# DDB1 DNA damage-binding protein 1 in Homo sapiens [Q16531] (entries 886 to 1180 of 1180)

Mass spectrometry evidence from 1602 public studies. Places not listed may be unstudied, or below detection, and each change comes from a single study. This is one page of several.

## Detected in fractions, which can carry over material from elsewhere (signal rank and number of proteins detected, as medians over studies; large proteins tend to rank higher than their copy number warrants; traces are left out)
- colorectal cancer cell lines, culture medium — #53 of 4100 (1 study)
- SW1573 cells, culture medium — #33 of 970 (1 study)
- LS1034 cells, culture medium — #81 of 5700 (1 study)
- lung cancer cell lines, culture medium — #71 of 4100 (1 study)
- Huh7 cells, cytoplasm — #96 of 5700 (1 study)
- HNSCC cell lines, culture medium — #74 of 3000 (1 study)
- H1703 cells, culture medium — #48 of 1100 (1 study)
- HPDE cells, culture medium — #66 of 2000 (1 study)
- MDA-MB-468 cells, culture medium — #74 of 2400 (1 study)
- H1975 cells, culture medium — #52 of 1200 (1 study)
- HEK293 cells, chromatin — #100 of 4500 (1 study)
- angular gyrus, sarkosyl-insoluble fraction — #140 of 7500 (1 study)
- H522 cells, culture medium — #60 of 1300 (1 study)
- fibroblasts, nucleus — #140 of 6600 (1 study)
- fibroblasts, nucleus (Homo sapiens with Murine respirovirus) — #150 of 6600 (1 study)
- cancer-associated fibroblasts, culture medium — #120 of 4100 (1 study)
- HT-29 cells, culture medium — #110 of 2200 (1 study)
- HEK293 cells, soluble fraction — #160 of 4300 (1 study)
- MDA-MB-231 cells, culture medium — #120 of 2700 (3 studies, 90 to 320)
- HCT116 cells, culture medium — #120 of 2400 (2 studies, 87 to 150)
- RKO cells, culture medium — #120 of 2200 (1 study)
- MDA-MB-231 cells, sheddome supernatant — #110 of 2100 (1 study)
- endometrial stromal cells, culture medium — #63 of 620 (1 study)
- glioblastoma cells, culture medium — #130 of 2300 (2 studies, 66 to 190)
- retina, lysis buffer extract — #180 of 4400 (1 study)
- K562 cells, NP-40-soluble fraction — #210 of 5400 (1 study)
- LoVo cells, culture medium — #130 of 2100 (1 study)
- H2228 cells, culture medium — #110 of 1300 (1 study)
- 1411H cells, culture medium — #92 of 990 (1 study)
- HCT116 cells, cytoplasm — #160 of 3000 (2 studies, 110 to 210)
- MEG-01 cells, secretome — #140 of 2300 (1 study)
- Caco-2 cells, culture medium — #140 of 2200 (1 study)
- HPDE H6c7 cells, culture medium — #70 of 510 (1 study)
- RPE1 cells, chromatin — #210 of 4600 (1 study)
- DiFi cells, extracellular nanoparticles — #110 of 1300 (1 study)
- HCC4018 cells, culture medium — #120 of 1500 (1 study)
- HEK293T cells, microsomes — #260 of 6400 (1 study)
- HEK293 cells, cytosol — #150 of 2200 (2 studies, 140 to 160)
- DiFi cells, supermeres — #110 of 1100 (2 studies, 86 to 130)
- HEK293 cells, culture medium — #140 of 1900 (2 studies, 71 to 220)
- SW480 cells, culture medium — #200 of 3700 (2 studies, 110 to 290)
- PC-3 cells, membranes — #230 of 4600 (1 study)
- Huh7 cells, nucleus — #230 of 4200 (1 study)
- retina, RIPA buffer extract — #240 of 4600 (1 study)
- pancreatic ductal adenocarcinoma cells, secretome — #200 of 3100 (1 study)
- PC-3 cells, extracellular vesicles — #220 of 3600 (1 study)
- SUIT-2 cells, culture medium — #160 of 1900 (1 study)
- fibroblasts, cytosol (Homo sapiens with Murine respirovirus) — #290 of 5900 (1 study)
- fibroblasts, cytosol — #300 of 6100 (1 study)
- A431 cells, culture medium — #130 of 1100 (1 study)
- H1650 cells, culture medium — #110 of 730 (1 study)
- U937 cells, culture medium — #180 of 2100 (1 study)
- fetal cortex cerebroids, insoluble extracellular matrix fraction — #210 of 2500 (1 study)
- PANC-1 cells, culture medium — #200 of 2200 (2 studies, 150 to 250)
- HCT116 cells, nucleus — #240 of 3100 (4 studies, 52 to 310)
- HaCaT cells, culture medium — #130 of 890 (2 studies, 99 to 150)
- NCI-H2081 cells, culture medium — #160 of 1400 (1 study)
- brain microvascular endothelial cells, culture medium — #180 of 1700 (1 study)
- bronchoalveolar lavage fluid, depleted of abundant proteins — #180 of 1700 (1 study)
- kidney organoids, cellular fraction — #280 of 4100 (1 study)
- HEK293F cells, nucleus — #320 of 5100 (1 study)
- HT-29 cells, extracellular vesicles — #220 of 2300 (1 study)
- Huh7 cells, culture medium — #170 of 1400 (1 study)
- HBEC3-KT cells, culture medium — #100 of 460 (1 study)
- SW480 cells, extracellular vesicles — #210 of 2000 (1 study)
- metastatic melanoma tissue, extracellular vesicles — #370 of 6000 (1 study)
- SU-DHL-5 cells, chromatin — #280 of 3400 (1 study)
- U2OS cells, microtubule-enriched residue — #260 of 2800 (1 study)
- JEG-3 cells, extracellular vesicles (Homo sapiens with Zika virus) — #200 of 1600 (1 study)
- U2OS cells, chromatin — #290 of 3600 (2 studies, 180 to 410)
- KM12L4a cells, culture medium — #260 of 2700 (1 study)
- HCA2 fibroblasts, cytosol — #86 of 300 (1 study)
- COLO 205 cells, culture medium — #240 of 2200 (1 study)
- myotubes, culture medium — #270 of 2500 (1 study)
- BxPC-3 cells, culture medium — #280 of 2600 (1 study)
- SiHa cells, cytoplasm — #260 of 2200 (1 study)
- MIA PaCa-2 cells, culture medium — #280 of 2500 (3 studies, 150 to 290)
- LoVo cells, extracellular vesicles — #250 of 2000 (1 study)
- HUVEC, culture medium — #320 of 3100 (1 study)
- MCF-7 cells, extracellular vesicles — #260 of 2100 (3 studies, 54 to 330)
- breast cancer cell lines, culture medium — #220 of 1500 (1 study)
- Expi293F cells, extracellular vesicles — #310 of 2900 (1 study)
- MCF-7 cells, culture medium — #140 of 580 (1 study)
- 3D bone model, culture medium — #280 of 2300 (1 study)
- brain microvascular endothelial cells, extracellular vesicles — #310 of 2900 (1 study)
- Brodmann area 39 cortex, sarkosyl-insoluble fraction — #200 of 1200 (1 study)
- HEK293F cells, cytosol — #320 of 2900 (1 study)
- Jurkat cells, extracellular vesicles — #330 of 3100 (2 studies, 260 to 400)
- keratinocytes, integrin adhesion complexes — #230 of 1500 (1 study)
- HBEC34-KT cells, culture medium — #230 of 1400 (1 study)
- AGS cells, extracellular vesicles — #240 of 1400 (1 study)
- fetal cortex cerebroids, cellular CHAPS-soluble fraction — #320 of 2700 (1 study)
- kidney organoids, extracellular matrix — #370 of 3500 (1 study)
- A549 cells, culture medium — #340 of 2900 (2 studies, 150 to 520)
- HEK293F cells, cytoplasm — #480 of 5700 (1 study)
- MT-2 cells, culture medium (Homo sapiens with human T-lymphotropic virus 1) — #190 of 830 (1 study)
- AsPC-1 cells, culture medium — #240 of 1300 (1 study)
- HEK293 cells, nucleus — #240 of 1200 (1 study)
- HS-5 cells, culture medium — #300 of 1900 (1 study)
- blood, depleted of abundant proteins — #190 of 710 (1 study)
- adipose-derived mesenchymal stromal cells, culture medium — #440 of 3700 (2 studies, 250 to 630)
- H3255 cells, culture medium — #210 of 840 (1 study)
- BLaER1 cells, chromatin — #500 of 4800 (1 study)
- dental pulp stem cells, culture medium — #350 of 2300 (1 study)
- iPSC-derived motor neurons, synaptosomes — #420 of 3300 (1 study)
- HIPEC cells, extracellular vesicles (Homo sapiens with Human betaherpesvirus 5) — #350 of 2300 (1 study)
- RPE-1 cells, cell-derived extracellular matrix — #260 of 1200 (1 study)
- MIA PaCa-2 cells, soluble fraction — #330 of 2000 (1 study)
- HCT116 cells, extracellular vesicles — #320 of 1800 (1 study)
- LNCaP cells, extracellular vesicles — #460 of 3800 (1 study)
- MOLM-14 cells, extracellular vesicles — #400 of 2800 (1 study)
- HL-60 cells, nucleus — #320 of 1900 (1 study)
- Caco-2 cells, extracellular vesicles — #310 of 1700 (1 study)
- WI-26 fibroblasts, culture medium — #340 of 2000 (1 study)
- HEK293T cells, gel filtration complex fractions — #300 of 1500 (1 study)
- adipocytes, culture medium — #300 of 1600 (1 study)
- JEG-3 cells, extracellular vesicles — #310 of 1600 (1 study)
- AGS cells, extracellular vesicles (Homo sapiens with Helicobacter pylori) — #310 of 1600 (1 study)
- retina, extracellular vesicles — #280 of 1300 (1 study)
- MHCCLM3 cells, extracellular vesicles — #300 of 1500 (1 study)
- MHCC97L cells, extracellular vesicles — #300 of 1500 (1 study)
- IMR-90 cells, soluble fraction — #670 of 7100 (1 study)
- HEK293T cells, FUS droplets — #390 of 2400 (1 study)
- red blood cells, membranes — #270 of 1100 (1 study)
- HEK293T cells, culture medium — #320 of 1600 (1 study)
- KBM-7 cells, chromatin — #470 of 3200 (1 study)
- HEK293 cells, Sarkosyl-soluble fraction — #480 of 3300 (1 study)
- U2OS cells, nucleus — #400 of 2300 (2 studies, 380 to 420)
- rhabdomyosarcoma cells, membranes — #560 of 4500 (1 study)
- MHCC97L cells, culture medium — #280 of 1100 (1 study)
- HIPEC cells, extracellular vesicles — #400 of 2200 (1 study)
- spinal cord, synaptoneurosomes — #640 of 5500 (1 study)
- fibroblasts, culture medium — #310 of 1300 (1 study)
- angular gyrus, Sarkosyl-soluble fraction — #550 of 4000 (1 study)
- engineered vascular tissue, soluble extract — #780 of 8100 (1 study)
- keratinocytes, culture medium — #350 of 1600 (1 study)
- THP-1 cells, culture medium — #390 of 2000 (1 study)
- mesenchymal stromal cells, extracellular vesicles — #410 of 2200 (1 study)
- amniotic epithelial cells, culture medium — #270 of 890 (1 study)
- foreskin fibroblasts, nucleus — #600 of 4500 (1 study)
- KE-37 cells, centrosomes — #500 of 3000 (1 study)
- MIHA cells, extracellular vesicles — #390 of 1800 (1 study)
- induced pluripotent stem cells, culture medium — #370 of 1600 (1 study)
- cerebral cortex, synaptoneurosomes — #680 of 5400 (1 study)
- hippocampus, lysis buffer extract — #620 of 4300 (1 study)
- HEK293T cells, extracellular vesicles — #440 of 2100 (3 studies, 380 to 1100)
- white matter, extracellular vesicles — #560 of 3500 (1 study)
- stem cells from human exfoliated deciduous teeth, culture medium — #440 of 2100 (1 study)
- HEK293T cells, lysosomes — #500 of 2700 (1 study)
- pancreatic cancer cells, culture medium — #350 of 1300 (1 study)
- pancreatic cancer stem cells, culture medium — #360 of 1400 (1 study)
- ASC52telo cells, extracellular vesicles — #590 of 3700 (1 study)
- foreskin fibroblasts, cytoplasm — #760 of 5900 (1 study)
- pancreatic stellate cells, culture medium — #460 of 2100 (1 study)
- OMM2.5 cells, extracellular vesicles — #400 of 1600 (1 study)
- bronchial epithelial cells, mucus — #640 of 4000 (1 study)
- nasal epithelial cells, mucus — #640 of 4000 (1 study)
- naive pluripotent stem cells, chromatin — #790 of 5600 (1 study)
- LAPC-4 cells, extracellular vesicles — #800 of 5600 (1 study)
- breast fibroblasts, extracellular vesicles — #460 of 1900 (1 study)
- HAP1 cells, nucleus — #540 of 2400 (1 study)
- colorectal cancer organoids, culture medium — #670 of 3700 (1 study)
- HCT116 cells, membranes — #640 of 3100 (2 studies, 630 to 650)
- hippocampus, RIPA buffer extract — #750 of 4200 (1 study)
- HEK293 cells, mitochondria — #890 of 5700 (2 studies, 770 to 1000)
- BEAS-2B cells, nucleus — #710 of 3600 (1 study)
- MDA-MB-231 cells, cytosol — #780 of 4200 (1 study)
- MDA-MB-231 cells, nucleus — #830 of 4600 (1 study)
- platelets, secretome — #530 of 1900 (1 study)
- SH-SY5Y cells, extracellular neuromelanin-like granules — #530 of 1900 (1 study)
- MIA PaCa-2 cells, membranes — #590 of 2300 (1 study)
- liver, low-speed pellet — #740 of 3600 (1 study)
- PANC-1 cells, extracellular vesicles — #620 of 2500 (1 study)
- fibroblasts, organelles — #1000 of 6700 (1 study)
- A549 cells, late endosomes (Homo sapiens with Influenza A virus) — #1100 of 7200 (1 study)
- apoptotic bodies, extracellular vesicles — #610 of 2200 (1 study)
- BEAS-2B cells, cytoplasm — #800 of 3800 (1 study)
- fetal cortex cerebroids, soluble ECM fraction — #690 of 2800 (1 study)
- COLO 205 cells, extracellular vesicles — #600 of 2100 (1 study)
- H1299 cells, nuclear inclusions — #760 of 3300 (1 study)
- iPSC-derived cardiac fibroblast matrix, decellularized extracellular matrix — #1000 of 5700 (1 study)
- glioblastoma cells, mitochondria-associated membranes — #1200 of 7500 (1 study)
- NCI-H358 tumoroids, extracellular matrix extract — #700 of 2500 (1 study)
- virions (Human betaherpesvirus 5 with Homo sapiens) — #740 of 2800 (1 study)
- liver, microsomes — #880 of 3800 (1 study)
- umbilical vein endothelial cells, mitochondria — #800 of 2900 (1 study)
- engineered vascular tissue, ECM-enriched extract (guanidine) — #1300 of 7800 (1 study)
- KG-1a cells, SMA-resistant membranes — #770 of 2700 (1 study)
- vascular smooth muscle cells, extracellular vesicles — #940 of 3900 (1 study)
- AMO-1 cells, cell surface — #860 of 3300 (1 study)
- fibroblasts, organelles (Homo sapiens with Murine respirovirus) — #1300 of 6700 (1 study)
- MDA-MB-231 cells, membranes — #1000 of 4300 (1 study)
- cerebral cortex, microvessels — #1200 of 6100 (1 study)
- NCI-H358 cells in decellularized lung scaffold, extracellular matrix extract (Homo sapiens with Rattus norvegicus) — #870 of 3000 (1 study)
- HEK293 cells, nucleoplasm — #1000 of 4000 (1 study)
- retinal pigment epithelium, mitochondria-enriched fraction — #1000 of 4100 (1 study)
- RPMI 8226 cells, cell surface — #970 of 3400 (1 study)
- 16HBE14o- cells, microvesicles — #1100 of 3800 (1 study)
- IMR-90 cells, insoluble fraction — #1500 of 7300 (1 study)
- U2OS cells, mitochondria-enriched membranes — #1100 of 3900 (1 study)
- 16HBE14o- cells, microvesicles (Homo sapiens with Mycobacteroides abscessus) — #1300 of 4500 (1 study)
- neuroblastoma xenograft, plasma membrane — #1300 of 4300 (1 study)
- A549 cells, early endosomes (Homo sapiens with Influenza A virus) — #1800 of 7400 (1 study)

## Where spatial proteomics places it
- cytosol — U2OS cells, HFFF2 cells, THP-1 cells, iPSC-CMs, CFBE41o- cells
- cytoplasm — MRC-5 cells, fibroblasts
- nucleus — U2OS cells, SGBS preadipocytes, THP-1 cells

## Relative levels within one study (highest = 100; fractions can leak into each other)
- EBV B lymphoblastoid cells cell surface 100, RS4;11 cells cell surface 79, SUP-B15 cells cell surface 77, BV-173 cells cell surface 76, down to BEL-1 cells cell surface 31
- KG-1a cells 100, SET-2 cells 93, SD-1 cells 83, SIG-M5 cells 73, down to HL-60 cells 47
- SK-MEL-3 cells 100, SK-MEL-1 cells 71, G-361 cells 63, A375 cells 56, down to SH-4 cells 38
- fractions of trophectoderm stem cells: whole 100, extracellular vesicles 41, nanovesicles 31
- SNU-182 cells 100, HepG2 cells 91, Huh7 cells 89, HuH-6 cells 76, down to Hep3B cells 47
- SW1990 cells 100, HPAC cells 73, MIA PaCa-2 cells 70, AsPC-1 cells 68, down to PANC-1 cells 50
- SNU-182 cells 100, HepG2 cells 91, Huh7 cells 89, Huh-6 cells 77, down to Hep3B cells 47
- reticulocytes 100, bone marrow reticulocytes 92, red blood cells 34
- fractions of HEK293T cells: whole 100, microsomes 85, SEC61b-positive ER membrane vesicles 41
- fractions of MDA-MB-231 cells: large extracellular vesicles 100, blebbisomes 69, motile vesicles 61, small extracellular vesicles 45

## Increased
- human A549 lung adenocarcinoma cells | cisplatin-resistant vs control | 1.7× (n=3)
- human A549 lung carcinoma cells (lysate) | actinomycin D + nutlin-3a vs untreated | 2× (n=3)
- human A549 lung carcinoma cells | cisplatin vs dimethylformamide vehicle | 1.5× (n=5)
- sorted CD14++CD16- classical blood monocytes of adults | ARDS vs healthy control | 1.9× (n=4)
- human cerebral organoids derived from stem cells | day 43 vs day 0 of differentiation | 1.3× (n=4)
- human neocortex-derived neuroepithelial stem cell cultures | 60 days of differentiation vs undifferentiated stem cells | 1.5× (n=3)
- human neocortex-derived neuroepithelial stem cell cultures | 120 days of differentiation vs undifferentiated stem cells | 1.6× (n=2)
- human HEK293T cells | cysteine-free medium vs complete medium (24 h) | 1.5× (n=4)
- human HEK293T cells | MG132 vs DMSO in complete medium | 2× (n=4)
- human HEK293T cells | MG132 vs DMSO in cysteine-free medium | 3.6× (n=4)
- human HEK293T cells | MLN4924 vs DMSO in cysteine-free medium | 2.9× (n=4)
- human NGN3-inducible iPSC-derived neurons (NGN3m line) differentiated in culture | day 3 vs day 0 of doxycycline-induced NGN3 differentiation | 1.6× (n=3)
- formalin-fixed paraffin-embedded kidney transplant biopsies from patients | polyomavirus BK nephropathy vs stable graft function control | 8.2× (n=5, technical repeats)
- airway cells laser-microdissected from human lung tissue sections | fibrotic uninvolved airways vs non-fibrotic control airways | 2.1× (n=6)
- airway cells laser-microdissected from human lung tissue sections | fibrotic honeycomb airways vs non-fibrotic control airways | 2.2× (n=6)
- skin tape strips from adults with moderate-to-severe atopic dermatitis, abrocitinib arm | abrocitinib 4 weeks vs before treatment, lesional skin | 1.6× (n=11)
- culture supernatant of human THP-1 cells | TNF plus cycloheximide (24 h) vs before treatment | 2× (n=4)
- urine of adult people | CKD stage 3 vs healthy controls | 2.6× (n=6)

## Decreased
- human A375 melanoma cells | 6-thioguanine vs untreated, in parental cells | 3.3× (n=3, technical repeats)
- normal human dermal fibroblasts cultured in vitro | conversion into adipocyte-like cells vs non-converted fibroblasts | 1.5× (n=6)
- pan-cytokeratin-positive keratinocytes laser-microdissected from FFPE skin biopsies of people | toxic epidermal necrolysis vs healthy skin | 1.9× (n=5)
- esophageal biopsies from humans | Barrett's esophagus vs normal esophagus | 3.2× (n=5)
- lysosomes purified from human HEK293T cells | LYSET knockout vs wild type | 1.9× (n=3)
- human induced pluripotent stem cells undergoing hepatogenic differentiation | day 12 of HC3X differentiation vs day 0 undifferentiated | 1.7× (n=4)
- human HT-29 colorectal adenocarcinoma cells | 50 µM mitragynine (24 h) vs DMSO vehicle | 1.8× (n=5)
- human hiPSC-derived Ngn2-induced neurons vs human hiPSCs | Ngn2-induced neurons (18 days) vs hiPSCs | 2.4× (n=2)
- human iPSC-derived cells carrying doxycycline-inducible NGN2, cultured feeder-free | day 7 of neuronal induction vs undifferentiated iPSCs | 1.5× (n=3)
- human iPSC-derived cells carrying doxycycline-inducible NGN2, cultured feeder-free | day 14 of neuronal induction vs undifferentiated iPSCs | 1.8× (n=3)
- human KOLF2.1J iPSCs differentiated into neurons in culture | day 14 of neuronal differentiation vs undifferentiated iPSCs | 1.6× (n=5)
- human KOLF2.1J iPSCs differentiated into neurons in culture | day 21 of neuronal differentiation vs undifferentiated iPSCs | 1.6× (n=5)
- human KOLF2.1J iPSCs differentiated into neurons in culture | day 28 of neuronal differentiation vs undifferentiated iPSCs | 1.6× (n=5)
- human NGN3-inducible iPSC-derived neurons (NGN3m line) differentiated in culture | day 5 vs day 3 of doxycycline-induced NGN3 differentiation | 2.1× (n=3)
- human Ff-I01 iPSCs differentiated into hepatocyte-like cells in 2D culture | day 4 of differentiation vs day 0 iPSCs | 2.3× (n=2)
- human Ff-I01 iPSCs differentiated into hepatocyte-like cells in 2D culture | day 7 of differentiation vs day 0 iPSCs | 2.1× (n=3)
- human Ff-I01 iPSCs differentiated into hepatocyte-like cells in 2D culture | day 9 of differentiation vs day 0 iPSCs | 1.8× (n=3)
- human Ff-I01 iPSCs differentiated into hepatocyte-like cells in 2D culture | day 11 of differentiation vs day 0 iPSCs | 2.3× (n=3); this study has 3 more such comparisons
- RIPA-insoluble protein fraction of human liver tissue | severe alcohol-related hepatitis vs healthy liver | 1.7× (n=11)
- human LUHMES cells differentiated towards neurons in culture | day 15 of differentiation vs day 0, wild type | 1.6× (n=3)
- human MHH-ES-1 Ewing sarcoma cells with doxycycline-inducible EWSR1-FLI1 shRNA | doxycycline-induced EWSR1-FLI1 knockdown vs untreated | 1.6× (n=3)
- human erythrocytes isolated from peripheral blood vs human circulating reticulocytes isolated from peripheral blood | erythrocytes vs circulating reticulocytes | 2.7× (n=4)
- human ReNcell neural stem cells differentiated into neurons | day 18 vs day 0 of neuronal induction, 3D culture | 1.3× (n=2)
- human U251 glioblastoma cells under continuous temozolomide treatment | temozolomide for 6 days vs untreated | 1.7× (n=5)
- human WI-38 fibroblast cells | aging vs control | 1.4×

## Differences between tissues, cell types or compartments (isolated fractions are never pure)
- Homo sapiens A549 cells | late vs early endosomes, infected without amphotericin B | 2× higher (n=3)
- extracellular vesicles isolated by density gradient from postmortem brain tissue of individuals with Alzheimer's disease | density fraction 4 (endo-lysosomal-enriched EVs) vs fraction 1 (plasma membrane-enriched EVs) | 1.8× lower (n=8)
- extracellular vesicles isolated by density gradient from postmortem brain tissue of individuals with Alzheimer's disease | density fraction 8 vs fraction 1 | 2.2× lower (n=5)
- Homo sapiens culture medium | CAF secretome vs colorectal cancer cell secretome | 1.3× lower (n=9)
- Homo sapiens CD4+ T cells | nucleus vs cytosol, resting cells | 1.7× higher (n=3)
- microdissected layers of human developing neocortex | cortical plate vs ventricular zone | 2.1× lower (n=4, technical repeats)
- Homo sapiens cultured cells | nucleus vs cytoplasm in mock-infected cells | 2.2× higher (n=4)
- conditioned medium of human DiFi colorectal cancer cells | exomeres vs extracellular vesicle pellet, 2D culture | 3.6× higher (n=3)
- conditioned medium of human DiFi colorectal cancer cells | supermeres vs extracellular vesicle pellet, 2D culture | 2.2× higher (n=3)
- conditioned medium of human DiFi colorectal cancer cells | exomeres vs extracellular vesicle pellet, 3D culture | 2.3× higher (n=3)
- laser-capture microdissected formalin-fixed lung tissue from humans | fibroblastic foci vs IPF alveoli | 1.6× higher (n=12)
- Homo sapiens foreskin fibroblasts | nuclear vs cytoplasmic fraction, mock-infected | 1.7× higher (n=3)
- Homo sapiens HEK293F cells | nuclear fraction vs cytoplasmic fraction | 1.7× higher (n=4)
- Homo sapiens | KURAMOCHI vs OVSAHO cells | 1.6× higher (n=6)
- Homo sapiens | KURAMOCHI vs NIHOVCAR3 cells | 1.5× higher (n=6)
- Homo sapiens | MCF-7 vs HEK293 cells | 1.5× higher (n=3)
- human neural stem cells | nucleus vs whole cell input | 1.6× higher (n=4)
- human neural stem cells | nucleus vs cytosol | 1.7× higher (n=4)
- Homo sapiens | hSYN1::dTomato+ neurons vs SOX2::EGFP+ progenitors at day 60 | 1.4× lower (n=3)
- Homo sapiens | stroma vs tumor epithelium | 1.6× lower (n=15)
- Homo sapiens | PC3 vs 22RV1 cells, both vehicle controls in full medium | 3.5× higher (n=2)
- Homo sapiens | RKO cells vs iPSCs | 1.3× higher (n=3)
- human SW480 colorectal cancer cells | small extracellular vesicles vs cell lysate | 7.3× lower (n=3)
- human SW480 colorectal cancer cells | large extracellular vesicles vs cell lysate | 5.8× lower (n=3)
- human SW480 colorectal cancer cells | small membrane-bound remnants vs cell lysate | 2.3× lower (n=3)
- human SW620 colorectal cancer cells | small extracellular vesicles vs cell lysate | 8× lower (n=3)
- human SW620 colorectal cancer cells | large extracellular vesicles vs cell lysate | 4× lower (n=3)
- human SW620 colorectal cancer cells | small membrane-bound remnants vs cell lysate | 3× lower (n=3)
- Homo sapiens trophectoderm stem cells | extruded nanovesicles vs whole cell lysate | 3.8× lower (n=5)
- Homo sapiens trophectoderm stem cells | extracellular vesicles vs whole cell lysate | 2.3× lower (n=6)

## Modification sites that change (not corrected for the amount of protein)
- K1121 ubiquitylation (GlyGly on lysine) (Q16531): left atrial appendage tissue of patients undergoing cardiac valve surgery | atrial fibrillation vs sinus rhythm | 2× lower (n=3)
- S401 phosphorylation (Q16531): differentiated human SGBS adipocytes at day 12 | 2 µM rosiglitazone vs solvent control | 1.8× lower (n=4)
- S645 phosphorylation (Q16531): human ML-1 cells | 10% serum (10 min) vs untreated | 1.6× lower (n=4)
- S720 phosphorylation (Q16531): human BL-2 Burkitt lymphoma cells | 30 min anti-IgM stimulation vs unstimulated, both with DMSO solvent | 1.5× lower (n=2)
- S720 phosphorylation (Q16531): human MIA PaCa-2 cells | 10% serum (10 min) vs untreated | 15× lower (n=4)
- Y718 phosphorylation (Q16531): human HaCaT cells | 10% serum (10 min) vs untreated | 6× higher (n=4)